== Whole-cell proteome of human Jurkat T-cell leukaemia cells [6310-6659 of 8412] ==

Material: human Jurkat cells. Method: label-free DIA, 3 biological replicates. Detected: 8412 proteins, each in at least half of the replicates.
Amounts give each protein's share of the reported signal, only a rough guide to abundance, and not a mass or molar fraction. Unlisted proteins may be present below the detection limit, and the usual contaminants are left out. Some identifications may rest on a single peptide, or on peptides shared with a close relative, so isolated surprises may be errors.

METAP1D (Methionine aminopeptidase 1D, mitochondrial): 6.6 ppm; MTFR1 (Mitochondrial fission regulator 1): 6.6 ppm; KCTD17 (BTB/POZ domain-containing protein KCTD17): 6.6 ppm; CEP170B (Centrosomal protein of 170 kDa protein B): 6.6 ppm, seen in 2 of 3; ZNG1B (Zinc-regulated GTPase metalloprotein activator 1B): 6.6 ppm; TBC1D17 (TBC1 domain family member 17): 6.6 ppm; MICAL3 ([F-actin]-monooxygenase MICAL3): 6.6 ppm; N4BP2 (NEDD4-binding protein 2): 6.6 ppm; DDX25 (ATP-dependent RNA helicase DDX25): 6.6 ppm; FPGT (Fucose-1-phosphate guanylyltransferase): 6.6 ppm; RFWD3 (E3 ubiquitin-protein ligase RFWD3): 6.6 ppm; KRTCAP2 (Dolichyl-diphosphooligosaccharide--protein glycosyltransferase subunit KCP2): 6.6 ppm; PPP1R35 (Protein phosphatase 1 regulatory subunit 35): 6.6 ppm; NOTCH3 (Neurogenic locus notch homolog protein 3): 6.6 ppm; MDM4 (Protein Mdm4): 6.6 ppm; TENT5C (Terminal nucleotidyltransferase 5C): 6.6 ppm; RPP21 (Ribonuclease P protein subunit p21): 6.6 ppm; SDF2 (Stromal cell-derived factor 2): 6.6 ppm; SPINDOC (Spindlin interactor and repressor of chromatin-binding protein): 6.6 ppm; ZNF691 (Zinc finger protein 691): 6.6 ppm; FASTKD3 (FAST kinase domain-containing protein 3, mitochondrial): 6.6 ppm; FBXO5 (F-box only protein 5): 6.6 ppm; CDC42SE2 (CDC42 small effector protein 2): 6.6 ppm; GSDME (Gasdermin-E): 6.6 ppm; SKA1 (SKA complex subunit 1): 6.6 ppm; COL6A1 (Collagen alpha-1(VI) chain): 6.5 ppm; SENP8 (Sentrin-specific protease 8): 6.5 ppm; TENM3 (Teneurin-3): 6.5 ppm; PTOV1 (Prostate tumor-overexpressed gene 1 protein): 6.5 ppm.
ATG101 (Autophagy-related protein 101): 6.5 ppm; TSPAN7 (Tetraspanin-7): 6.5 ppm; CMIP (C-Maf-inducing protein): 6.5 ppm; CDKN2D (Cyclin-dependent kinase 4 inhibitor D): 6.5 ppm; CLCC1 (Chloride channel CLIC-like protein 1): 6.5 ppm; RAI14 (Ankycorbin): 6.5 ppm, seen in 2 of 3; WDR59 (GATOR2 complex protein WDR59): 6.5 ppm; IPO13 (Importin-13): 6.5 ppm; BRCA1 (Breast cancer type 1 susceptibility protein): 6.5 ppm; MED26 (Mediator of RNA polymerase II transcription subunit 26): 6.5 ppm; POMK (Protein O-mannose kinase): 6.5 ppm; IDH3G (Isocitrate dehydrogenase [NAD] subunit gamma, mitochondrial): 6.5 ppm; LRCH4 (Leucine-rich repeat and calponin homology domain-containing protein 4): 6.5 ppm; PPM1H (Protein phosphatase 1H): 6.5 ppm; ARID4A (AT-rich interactive domain-containing protein 4A): 6.5 ppm; LPGAT1 (Acyl-CoA:lysophosphatidylglycerol acyltransferase 1): 6.5 ppm; UNC93B1 (Protein unc-93 homolog B1): 6.5 ppm; GYG1 (Glycogenin-1): 6.4 ppm; AGFG2 (Arf-GAP domain and FG repeat-containing protein 2): 6.4 ppm; RPS6KA4 (Ribosomal protein S6 kinase alpha-4): 6.4 ppm; LONRF2 (LON peptidase N-terminal domain and RING finger protein 2): 6.4 ppm; CDC6 (Cell division control protein 6 homolog): 6.4 ppm; MYO1E (Unconventional myosin-Ie): 6.4 ppm; PLSCR1 (Phospholipid scramblase 1): 6.4 ppm; STARD3 (StAR-related lipid transfer protein 3): 6.4 ppm; SPINT2 (Kunitz-type protease inhibitor 2): 6.4 ppm; MED17 (Mediator of RNA polymerase II transcription subunit 17): 6.4 ppm; ARHGAP9 (Rho GTPase-activating protein 9): 6.4 ppm; TMEM131L (Transmembrane protein 131-like): 6.4 ppm.
KLF5 (Krueppel-like factor 5): 6.4 ppm; TYW5 (tRNA wybutosine-synthesizing protein 5): 6.4 ppm; TOPORS (E3 ubiquitin-protein ligase Topors): 6.4 ppm; SLAIN1 (SLAIN motif-containing protein 1): 6.4 ppm; APC (Adenomatous polyposis coli protein): 6.4 ppm; TBPL1 (TATA box-binding protein-like 1): 6.4 ppm; TUT4 (Terminal uridylyltransferase 4): 6.4 ppm; RLIM (E3 ubiquitin-protein ligase RLIM): 6.4 ppm; SCNM1 (Sodium channel modifier 1): 6.4 ppm; MTHFR (Methylenetetrahydrofolate reductase (NADPH)): 6.4 ppm; SECISBP2 (Selenocysteine insertion sequence-binding protein 2): 6.4 ppm; NDN (Necdin): 6.3 ppm; HAPLN1 (Hyaluronan and proteoglycan link protein 1): 6.3 ppm; NUS1 (Dehydrodolichyl diphosphate synthase complex subunit NUS1): 6.3 ppm; FOXP1 (Forkhead box protein P1): 6.3 ppm; LYN (Tyrosine-protein kinase Lyn): 6.3 ppm; FAM117A (Protein FAM117A): 6.3 ppm; UBA7 (Ubiquitin-like modifier-activating enzyme 7): 6.3 ppm; PKNOX1 (Homeobox protein PKNOX1): 6.3 ppm; EMSY (BRCA2-interacting transcriptional repressor EMSY): 6.3 ppm; CARD19 (Caspase recruitment domain-containing protein 19): 6.3 ppm; MAP7 (Ensconsin): 6.3 ppm; FOCAD (Focadhesin): 6.3 ppm; PPL (Periplakin): 6.3 ppm; MEAK7 (MTOR-associated protein MEAK7): 6.3 ppm; JAK1 (Tyrosine-protein kinase JAK1): 6.3 ppm; CCNL2 (Cyclin-L2): 6.3 ppm; QSER1 (Glutamine and serine-rich protein 1): 6.3 ppm; PRXL2C (Peroxiredoxin-like 2C): 6.3 ppm.
FAM174A (Membrane protein FAM174A): 6.3 ppm; APOBEC3B (DNA dC->dU-editing enzyme APOBEC-3B): 6.3 ppm; COL3A1 (Collagen alpha-1(III) chain): 6.3 ppm; EMB (Embigin): 6.2 ppm; RANBP6 (Ran-binding protein 6): 6.2 ppm; PRDM2 (PR domain zinc finger protein 2): 6.2 ppm; DESI1 (Desumoylating isopeptidase 1): 6.2 ppm; NME6 (Nucleoside diphosphate kinase 6): 6.2 ppm; PHF20L1 (PHD finger protein 20-like protein 1): 6.2 ppm; SLC4A2 (Anion exchange protein 2): 6.2 ppm; STING1 (Stimulator of interferon genes protein): 6.2 ppm; LMBRD1 (Lysosomal cobalamin transport escort protein LMBD1): 6.2 ppm; SUV39H1 (Histone-lysine N-methyltransferase SUV39H1): 6.2 ppm; MBIP (MAP3K12-binding inhibitory protein 1): 6.2 ppm; SLC25A13 (Electrogenic aspartate/glutamate antiporter SLC25A13, mitochondrial): 6.2 ppm; CEP128 (Centrosomal protein of 128 kDa): 6.2 ppm; SLC4A4 (Electrogenic sodium bicarbonate cotransporter 1): 6.2 ppm; ACBD5 (Acyl-CoA-binding domain-containing protein 5): 6.2 ppm; PRADC1 (Protease-associated domain-containing protein 1): 6.2 ppm; APBB1 (Amyloid beta precursor protein binding family B member 1): 6.2 ppm; KLHDC2 (Kelch domain-containing protein 2): 6.2 ppm; APLP2 (Amyloid beta precursor like protein 2): 6.2 ppm; CD1D (Antigen-presenting glycoprotein CD1d): 6.2 ppm; ZDHHC5 (Palmitoyltransferase ZDHHC5): 6.2 ppm; SKAP1 (Src kinase-associated phosphoprotein 1): 6.2 ppm; MT-CYB (Cytochrome b): 6.2 ppm; TMEM164 (Transmembrane protein 164): 6.1 ppm; ZNF644 (Zinc finger protein 644): 6.1 ppm; CD46 (Membrane cofactor protein): 6.1 ppm.
MACO1 (Macoilin): 6.1 ppm; GPBP1L1 (Vasculin-like protein 1): 6.1 ppm; RBM18 (Probable RNA-binding protein 18): 6.1 ppm; SCYL3 (Protein-associating with the carboxyl-terminal domain of ezrin): 6.1 ppm; HPGD (15-hydroxyprostaglandin dehydrogenase [NAD(+)]): 6.1 ppm; UMAD1 (UBAP1-MVB12-associated (UMA)-domain containing protein 1): 6.1 ppm; EHD2 (EH domain-containing protein 2): 6.1 ppm; CEP295 (Centrosomal protein of 295 kDa): 6.1 ppm; ANKRD16 (Ankyrin repeat domain-containing protein 16): 6.1 ppm; LLGL2 (LLGL scribble cell polarity complex component 2): 6.1 ppm, seen in 2 of 3; RAP1GAP (Rap1 GTPase-activating protein 1): 6.1 ppm; CHD7 (Chromodomain-helicase-DNA-binding protein 7): 6.1 ppm; ACAD10 (Acyl-CoA dehydrogenase family member 10): 6.1 ppm; PROSER1 (Proline and serine-rich protein 1): 6.1 ppm; HBQ1 (Hemoglobin subunit theta-1): 6.1 ppm; SYNPO (Synaptopodin): 6.1 ppm; KDM1B (Lysine-specific histone demethylase 2): 6.1 ppm; LPCAT2 (Lysophosphatidylcholine acyltransferase 2): 6.1 ppm; POLK (DNA polymerase kappa): 6 ppm; JAK3 (Tyrosine-protein kinase JAK3): 6 ppm; PPP3CB (Serine/threonine-protein phosphatase 2B catalytic subunit beta isoform): 6 ppm; DGCR6/DGCR6L (Protein DGCR6): 6 ppm; ZNF106 (Zinc finger protein 106): 6 ppm; TRMU (Mitochondrial tRNA-specific 2-thiouridylase 1): 6 ppm; PHLDB1 (Pleckstrin homology-like domain family B member 1): 6 ppm; ATAD5 (ATPase family AAA domain-containing protein 5): 6 ppm; RNF34 (E3 ubiquitin-protein ligase RNF34): 6 ppm; ZCCHC17 (Zinc finger CCHC domain-containing protein 17): 6 ppm; SUMF1 (Formylglycine-generating enzyme): 6 ppm.
CDKN2C (Cyclin-dependent kinase 4 inhibitor C): 6 ppm; TBL1X (F-box-like/WD repeat-containing protein TBL1X): 6 ppm; MAP2 (Microtubule-associated protein 2): 6 ppm; NTAN1 (Protein N-terminal asparagine amidohydrolase): 6 ppm; KLHL22 (Kelch-like protein 22): 6 ppm; MKRN3 (E3 ubiquitin-protein ligase makorin-3): 6 ppm; CENPM (Centromere protein M): 6 ppm; AHDC1 (Transcription factor Gibbin): 6 ppm; GPATCH2 (G patch domain-containing protein 2): 6 ppm; L3MBTL3 (Lethal(3)malignant brain tumor-like protein 3): 6 ppm; OTULINL (Inactive ubiquitin thioesterase OTULINL): 6 ppm; SAPCD2 (Suppressor APC domain-containing protein 2): 6 ppm; PANK3 (Pantothenate kinase 3): 6 ppm; SNX4 (Sorting nexin-4): 6 ppm; TMEM184C (Transmembrane protein 184C): 6 ppm, seen in 2 of 3; ICMT (Protein-S-isoprenylcysteine O-methyltransferase): 6 ppm; LUM (Lumican): 6 ppm, seen in 2 of 3; IFT22 (Intraflagellar transport protein 22 homolog): 6 ppm; NAA40 (N-alpha-acetyltransferase 40): 6 ppm; NFKBIA (NF-kappa-B inhibitor alpha): 6 ppm; ATP8A1 (Phospholipid-transporting ATPase IA): 6 ppm; DONSON (Protein downstream neighbor of Son): 6 ppm; RTTN (Rotatin): 5.9 ppm; USP30 (Ubiquitin carboxyl-terminal hydrolase 30): 5.9 ppm; TM6SF1 (Transmembrane 6 superfamily member 1): 5.9 ppm; BCAS3 (BCAS3 microtubule associated cell migration factor): 5.9 ppm; TAF1C (TATA box-binding protein-associated factor RNA polymerase I subunit C): 5.9 ppm; TBC1D20 (TBC1 domain family member 20): 5.9 ppm; CXADR (Coxsackievirus and adenovirus receptor): 5.9 ppm.
SERINC5 (Serine incorporator 5): 5.9 ppm; USB1 (U6 snRNA phosphodiesterase 1): 5.9 ppm; TANGO6 (Transport and Golgi organization protein 6 homolog): 5.9 ppm; PREX2 (Phosphatidylinositol 3,4,5-trisphosphate-dependent Rac exchanger 2 protein): 5.9 ppm; TRMT61B (tRNA (adenine(58)-N(1))-methyltransferase, mitochondrial): 5.9 ppm; TRERF1 (Transcriptional-regulating factor 1): 5.9 ppm; MTFR2 (Mitochondrial fission regulator 2): 5.9 ppm; DOT1L (Histone-lysine N-methyltransferase, H3 lysine-79 specific): 5.9 ppm; NAA80 (N-alpha-acetyltransferase 80): 5.9 ppm; EXD2 (Exonuclease 3'-5' domain-containing protein 2): 5.9 ppm; ABI3 (ABI gene family member 3): 5.9 ppm; CERS5 (Ceramide synthase 5): 5.9 ppm; CEP192 (Centrosomal protein of 192 kDa): 5.9 ppm; C6orf120 (UPF0669 protein C6orf120): 5.9 ppm; NAPRT (Nicotinate phosphoribosyltransferase): 5.9 ppm; CMBL (Carboxymethylenebutenolidase homolog): 5.9 ppm; CHD9 (Chromodomain-helicase-DNA-binding protein 9): 5.9 ppm; CAPN5 (Calpain-5): 5.9 ppm; PTPN9 (Tyrosine-protein phosphatase non-receptor type 9): 5.9 ppm; GPX1 (Glutathione peroxidase 1): 5.9 ppm; LYSMD1 (LysM and putative peptidoglycan-binding domain-containing protein 1): 5.9 ppm; MAB21L1 (Putative nucleotidyltransferase MAB21L1): 5.9 ppm; SELENOH (Selenoprotein H): 5.9 ppm; BTN2A1 (Butyrophilin subfamily 2 member A1): 5.9 ppm; DPH7 (Diphthine methyltransferase): 5.9 ppm; FAM161A (Protein FAM161A): 5.9 ppm; INO80 (Chromatin-remodeling ATPase INO80): 5.9 ppm; MMACHC (Cyanocobalamin reductase / alkylcobalamin dealkylase): 5.9 ppm; DTX3L (E3 ubiquitin-protein ligase DTX3L): 5.8 ppm.
DMXL2 (DmX-like protein 2): 5.8 ppm; CAMSAP3 (Calmodulin-regulated spectrin-associated protein 3): 5.8 ppm; MGAT5 (Alpha-1,6-mannosylglycoprotein 6-beta-N-acetylglucosaminyltransferase A): 5.8 ppm; FAM83A (Protein FAM83A): 5.8 ppm; THBS1 (Thrombospondin-1): 5.8 ppm; UEVLD (Ubiquitin-conjugating enzyme E2 variant 3): 5.8 ppm, seen in 2 of 3; SCAPER (S phase cyclin A-associated protein in the endoplasmic reticulum): 5.8 ppm; INA (Alpha-internexin): 5.8 ppm; DIS3L (DIS3-like exonuclease 1): 5.8 ppm; FAM234B (Protein FAM234B): 5.8 ppm; SRXN1 (Sulfiredoxin-1): 5.8 ppm; BOLA3 (BolA-like protein 3): 5.8 ppm; MLLT3 (Protein AF-9): 5.8 ppm; PIAS2 (E3 SUMO-protein ligase PIAS2): 5.8 ppm; ARAF (Serine/threonine-protein kinase A-Raf): 5.8 ppm; CALCOCO1 (Calcium-binding and coiled-coil domain-containing protein 1): 5.8 ppm; FBXO42 (F-box only protein 42): 5.8 ppm; INO80C (INO80 complex subunit C): 5.8 ppm; RECQL4 (ATP-dependent DNA helicase Q4): 5.8 ppm; STXBP4 (Syntaxin-binding protein 4): 5.7 ppm; SBF2 (Myotubularin-related protein 13): 5.7 ppm; MCRIP2 (MAPK regulated corepressor interacting protein 2): 5.7 ppm; SCG2 (Secretogranin-2): 5.7 ppm; CHPF2 (Chondroitin sulfate glucuronyltransferase): 5.7 ppm; CALB2 (Calretinin): 5.7 ppm; NADK (NAD kinase): 5.7 ppm; NAP1L5 (Nucleosome assembly protein 1-like 5): 5.7 ppm; RAB33B (Ras-related protein Rab-33B): 5.7 ppm; ARPIN (Arpin): 5.7 ppm.
ITK (Tyrosine-protein kinase ITK/TSK): 5.7 ppm; TTC13 (Tetratricopeptide repeat protein 13): 5.7 ppm; CENPO (Centromere protein O): 5.7 ppm; CST7 (Cystatin-F): 5.7 ppm; GJA1 (Gap junction alpha-1 protein): 5.7 ppm; TNFRSF8 (Tumor necrosis factor receptor superfamily member 8): 5.7 ppm; MON1B (Vacuolar fusion protein MON1 homolog B): 5.7 ppm; DPP7 (Dipeptidyl peptidase 2): 5.7 ppm; MFSD10 (Major facilitator superfamily domain-containing protein 10): 5.7 ppm; CD79A (B-cell antigen receptor complex-associated protein alpha chain): 5.7 ppm; WDR13 (WD repeat-containing protein 13): 5.7 ppm; DVL3 (Segment polarity protein dishevelled homolog DVL-3): 5.7 ppm; PTGFRN (Prostaglandin F2 receptor negative regulator): 5.7 ppm; DMAC2L (ATP synthase subunit s, mitochondrial): 5.7 ppm; STAT2 (Signal transducer and activator of transcription 2): 5.7 ppm; ICE2 (Little elongation complex subunit 2): 5.7 ppm; SLC16A7 (Monocarboxylate transporter 2): 5.7 ppm; DHDDS (Dehydrodolichyl diphosphate synthase complex subunit DHDDS): 5.6 ppm; TUBB2B (Tubulin beta-2B chain): 5.6 ppm; PANK1 (Pantothenate kinase 1): 5.6 ppm; FAT2 (Protocadherin Fat 2): 5.6 ppm; CASP10 (Caspase-10): 5.6 ppm; TANK (TRAF family member-associated NF-kappa-B activator): 5.6 ppm; LSR (Lipolysis-stimulated lipoprotein receptor): 5.6 ppm; PRRG4 (Transmembrane gamma-carboxyglutamic acid protein 4): 5.6 ppm, seen in 2 of 3; PRKAR2B (cAMP-dependent protein kinase type II-beta regulatory subunit): 5.6 ppm; WDSUB1 (WD repeat, SAM and U-box domain-containing protein 1): 5.6 ppm; B3GNT2 (N-acetyllactosaminide beta-1,3-N-acetylglucosaminyltransferase 2): 5.6 ppm; ZNF131 (Zinc finger protein 131): 5.6 ppm.
RCCD1 (RCC1 domain-containing protein 1): 5.6 ppm; CNNM4 (Metal transporter CNNM4): 5.6 ppm; LENG8 (Leukocyte receptor cluster member 8): 5.6 ppm; TNKS (Poly [ADP-ribose] polymerase tankyrase-1): 5.6 ppm; CTSW (Cathepsin W): 5.6 ppm; IL16 (Pro-interleukin-16): 5.6 ppm; USP20 (Ubiquitin carboxyl-terminal hydrolase 20): 5.6 ppm; BCKDK (Branched-chain alpha-ketoacid dehydrogenase kinase): 5.6 ppm; ARHGAP32 (Rho GTPase-activating protein 32): 5.6 ppm; APOBR (Apolipoprotein B receptor): 5.6 ppm; DUSP14 (Dual specificity protein phosphatase 14): 5.6 ppm; DST (Dystonin): 5.5 ppm; YPEL5 (Protein yippee-like 5): 5.5 ppm; HLA-B (HLA class I histocompatibility antigen, B alpha chain): 5.5 ppm; METTL21A (Protein N-lysine methyltransferase METTL21A): 5.5 ppm; TRIM14 (Tripartite motif-containing protein 14): 5.5 ppm; POGK (Pogo transposable element with KRAB domain): 5.5 ppm; FAM219A (Protein FAM219A): 5.5 ppm; AGTPBP1 (Cytosolic carboxypeptidase 1): 5.5 ppm; PPT2 (HCG1999928, isoform CRA_a): 5.5 ppm; FLYWCH1 (FLYWCH-type zinc finger-containing protein 1): 5.5 ppm; CSPP1 (Centrosome and spindle pole-associated protein 1): 5.5 ppm; ABHD13 (Protein ABHD13): 5.5 ppm; TEX2 (Testis-expressed protein 2): 5.5 ppm; ASNSD1 (Asparagine synthetase domain-containing protein 1): 5.5 ppm; KXD1 (KxDL motif-containing protein 1): 5.5 ppm; SLC27A6 (Long-chain fatty acid transport protein 6): 5.5 ppm, seen in 2 of 3; ING4 (Inhibitor of growth protein 4): 5.5 ppm; USP28 (Ubiquitin carboxyl-terminal hydrolase 28): 5.5 ppm.
TOM1L2 (TOM1-like protein 2): 5.5 ppm; PLCL1 (Inactive phospholipase C-like protein 1): 5.5 ppm; PKD2 (Polycystin-2): 5.5 ppm; RAB11FIP5 (Rab11 family-interacting protein 5): 5.5 ppm; TFAP2A (Transcription factor AP-2-alpha): 5.5 ppm; PIGX (GPI alpha-1,4-mannosyltransferase I, stabilizing subunit): 5.5 ppm; HSPA1L (Heat shock 70 kDa protein 1-like): 5.4 ppm; PNPLA2 (Patatin-like phospholipase domain-containing protein 2): 5.4 ppm; MNX1 (Motor neuron and pancreas homeobox protein 1): 5.4 ppm; PREX1 (Phosphatidylinositol 3,4,5-trisphosphate-dependent Rac exchanger 1 protein): 5.4 ppm; MYB (Transcriptional activator Myb): 5.4 ppm; UQCC3 (Ubiquinol-cytochrome-c reductase complex assembly factor 3): 5.4 ppm; KIRREL1 (Kin of IRRE-like protein 1): 5.4 ppm; CTSV (Cathepsin L2): 5.4 ppm; SFXN2 (Sideroflexin-2): 5.4 ppm; RNF169 (E3 ubiquitin-protein ligase RNF169): 5.4 ppm; MB21D2 (Nucleotidyltransferase MB21D2): 5.4 ppm; CHN1 (N-chimaerin): 5.4 ppm; HYCC2 (Hyccin 2): 5.4 ppm; TRAM2 (Translocating chain-associated membrane protein 2): 5.4 ppm; ZFPM1 (Zinc finger protein ZFPM1): 5.4 ppm; ETV3 (ETS translocation variant 3): 5.4 ppm; KCTD10 (BTB/POZ domain-containing adapter for CUL3-mediated RhoA degradation protein 3): 5.4 ppm; ZSCAN26 (Zinc finger and SCAN domain-containing protein 26): 5.4 ppm; RNF170 (E3 ubiquitin-protein ligase RNF170): 5.4 ppm; KAT14 (Cysteine-rich protein 2-binding protein): 5.4 ppm; ITGB4 (Integrin beta-4): 5.4 ppm; HSPG2 (Basement membrane-specific heparan sulfate proteoglycan core protein): 5.4 ppm; ZNF503 (Zinc finger protein 503): 5.4 ppm, seen in 2 of 3.
MALT1 (Mucosa-associated lymphoid tissue lymphoma translocation protein 1): 5.4 ppm; YJU2 (Splicing factor YJU2): 5.4 ppm; ASTE1 (Single-strand DNA endonuclease ASTE1): 5.4 ppm; FBXO46 (F-box only protein 46): 5.4 ppm; MAGED4 (Melanoma-associated antigen D4): 5.4 ppm; SEC61A2 (Protein transport protein Sec61 subunit alpha isoform 2): 5.4 ppm; CWF19L2 (CWF19-like protein 2): 5.4 ppm; AK4 (Adenylate kinase 4, mitochondrial): 5.4 ppm; SUOX (Sulfite oxidase, mitochondrial): 5.4 ppm, seen in 2 of 3; ZNF32 (Zinc finger protein 32): 5.3 ppm; ENO3 (Beta-enolase): 5.3 ppm; FLCN (Folliculin): 5.3 ppm; JARID2 (Protein Jumonji): 5.3 ppm; RAB22A (Ras-related protein Rab-22A): 5.3 ppm; ANAPC15 (Anaphase-promoting complex subunit 15): 5.3 ppm, seen in 2 of 3; NR2C1 (Nuclear receptor subfamily 2 group C member 1): 5.3 ppm; AK1 (Adenylate kinase isoenzyme 1): 5.3 ppm; HSPBAP1 (HSPB1-associated protein 1): 5.3 ppm; USP38 (Ubiquitin carboxyl-terminal hydrolase 38): 5.3 ppm; PRNP (Major prion protein): 5.3 ppm; UBAC1 (Ubiquitin-associated domain-containing protein 1): 5.3 ppm; IKZF3 (Zinc finger protein Aiolos): 5.3 ppm; NFKBIE (NF-kappa-B inhibitor epsilon): 5.3 ppm; UGT8 (2-hydroxyacylsphingosine 1-beta-galactosyltransferase): 5.3 ppm, seen in 2 of 3; TIFA (TRAF-interacting protein with FHA domain-containing protein A): 5.3 ppm; RIT1 (GTP-binding protein Rit1): 5.3 ppm; PRKAA2 (5'-AMP-activated protein kinase catalytic subunit alpha-2): 5.3 ppm, seen in 2 of 3; FILIP1 (Filamin-A-interacting protein 1): 5.3 ppm; MGAT4A (Alpha-1,3-mannosyl-glycoprotein 4-beta-N-acetylglucosaminyltransferase A): 5.3 ppm.
ANKRD46 (Ankyrin repeat domain-containing protein 46): 5.3 ppm; INPP1 (Inositol polyphosphate 1-phosphatase): 5.2 ppm, seen in 2 of 3.